## SM 18:1;O2/16:2

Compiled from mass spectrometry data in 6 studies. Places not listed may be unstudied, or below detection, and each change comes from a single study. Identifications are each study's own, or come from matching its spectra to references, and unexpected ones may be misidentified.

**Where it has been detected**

blood plasma (Homo sapiens) [1 study]
esophagus (Homo sapiens) [1 study]
T3M4 cells (Homo sapiens) [1 study]
blood serum (Mus musculus) [1 study]
liver (Mus musculus) [1 study]
liver tumor (Mus musculus) [1 study]

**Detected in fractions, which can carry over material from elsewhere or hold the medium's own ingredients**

SH-SY5Y cells, endolysosomes (Homo sapiens) [1 study]

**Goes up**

high-fat diet vs chow diet, both with plain water — serum of adult male C57BL/6 mice — 2.2× (n=11)